**Nucleophosmin/nucleoplasmin 3 (NPM3) in Gallus gallus**

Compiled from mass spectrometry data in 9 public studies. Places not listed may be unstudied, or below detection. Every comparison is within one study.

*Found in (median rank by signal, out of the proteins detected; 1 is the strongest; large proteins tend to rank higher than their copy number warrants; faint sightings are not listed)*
• DT40 cells [#230 of 5100 (2 studies, 180 to 280)]
• chondrogenic micromass culture [#300 of 5900 (1 study)]
• embryonic fibroblasts [#530 of 2300 (1 study)]
• liver [#1600 of 5300 (1 study)]
• bursa of Fabricius (Gallus gallus with Reticuloendotheliosis virus) [#2400 of 5600 (1 study)]
• brain [#3800 of 6300 (1 study)]

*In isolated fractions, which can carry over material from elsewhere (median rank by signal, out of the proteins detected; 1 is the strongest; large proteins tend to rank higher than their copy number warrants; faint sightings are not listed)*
• DT40 cells, chromatin [#120 of 4200 (1 study)]

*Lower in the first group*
• day 6 vs day 1 of chondrogenic culture, in chondrogenic micromass cultures from chicken embryonic limb bud chondroprogenitor cells: 1.7x (n=3)

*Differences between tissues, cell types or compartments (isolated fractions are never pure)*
• migrasomes (collagen) vs cell body, in Gallus gallus embryo cells: 3.2x lower (n=3)
• migrasomes (trypsin) vs cell body, in Gallus gallus embryo cells: 2.9x lower (n=2)

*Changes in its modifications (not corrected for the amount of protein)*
• S118+S131 phosphorylation (A0A1D5PLH4): 4 h incubation at 37.8 °C vs diapause, in chicken embryos (blastoderm): 1.4x higher (n=3)
• S131 phosphorylation (A0A1D5PLH4): 4 h incubation at 37.8 °C vs diapause, in chicken embryos (blastoderm): 1.7x higher (n=3)